Cyp2e1 Cytochrome P450 2E1, Rattus norvegicus

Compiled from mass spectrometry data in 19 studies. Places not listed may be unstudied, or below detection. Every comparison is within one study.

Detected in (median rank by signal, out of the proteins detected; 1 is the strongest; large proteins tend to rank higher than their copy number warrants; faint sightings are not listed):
• primary hepatocytes	rank 83 of 2200 (1 study)
• liver	rank 340 of 3000 (14 studies, middle half 260 to 440)
• liver microtissues	rank 190 of 880 (1 study)
• kidney	rank 1400 of 5100 (4 studies, 1100 to 2000)
• kidney tubules	rank 1600 of 5900 (1 study)
• glomerulus	rank 2200 of 6200 (1 study)

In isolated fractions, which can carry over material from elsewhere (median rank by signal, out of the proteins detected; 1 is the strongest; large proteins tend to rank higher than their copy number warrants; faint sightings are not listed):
• liver, microsomes	rank 340 of 5400 (1 study)

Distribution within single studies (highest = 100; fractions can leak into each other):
• liver 100, kidney 2

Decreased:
• liver of adult male Sprague-Dawley rats fed a standard diet | high-dose disulfiram vs control diet | 1.8× (n=8)
• liver of adult female Wistar rats | pregnancy (day 18 of gestation) vs non-pregnant | 2.1× (n=7)
• liver of rats | ZSF1 obese HFpEF vs WKY control | 2.1× (n=5)

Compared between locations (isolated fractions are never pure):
• Rattus norvegicus | brain vs liver | quantified only in liver (n=3)
• Rattus norvegicus | kidney vs lung | 3.1× lower (n=8, technical repeats)
• Rattus norvegicus | kidney vs liver | 9× lower (n=3)
• Rattus norvegicus | tubules vs glomeruli, after ex vivo perifusion | 2× higher (n=3)
• Rattus norvegicus | liver vs brain | quantified only in liver (n=8, technical repeats)
• Rattus norvegicus | testis vs liver, both fresh frozen | quantified only in liver frozen (n=4)
• Rattus norvegicus | testis vs liver | quantified only in liver (n=3)